## Canis lupus NPC2 (NPC intracellular cholesterol transporter 2)

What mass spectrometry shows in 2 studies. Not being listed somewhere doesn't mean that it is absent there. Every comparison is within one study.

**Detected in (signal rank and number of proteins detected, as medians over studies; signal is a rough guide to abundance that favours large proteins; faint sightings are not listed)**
cerebrospinal fluid  rank 45 of 1000 (1 study)
MDCK cells (Canis lupus familiaris with Influenza A virus)  rank 250 of 1300 (1 study)
SI-6 cells (Canis lupus familiaris with Influenza A virus)  rank 370 of 1300 (1 study)

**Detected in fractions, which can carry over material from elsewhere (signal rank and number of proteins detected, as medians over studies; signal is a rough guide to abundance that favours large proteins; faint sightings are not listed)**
cerebrospinal fluid, depleted of abundant proteins  rank 31 of 1100 (1 study)
cerebrospinal fluid, extracellular vesicles  rank 220 of 1300 (1 study)

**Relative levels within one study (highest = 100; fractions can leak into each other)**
fractions of cerebrospinal fluid: depleted of abundant proteins 100, whole 53, extracellular vesicles 4, SEC fraction 4 2, down to SEC fraction 5 1

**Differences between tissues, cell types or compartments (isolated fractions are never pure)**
pooled cerebrospinal fluid from dogs | SEC fraction 3 (EV-enriched) vs intact CSF | 11-fold lower (n=3)
pooled cerebrospinal fluid from dogs | SEC fraction 3 vs SEC fraction 5 | 4.9-fold higher (n=3)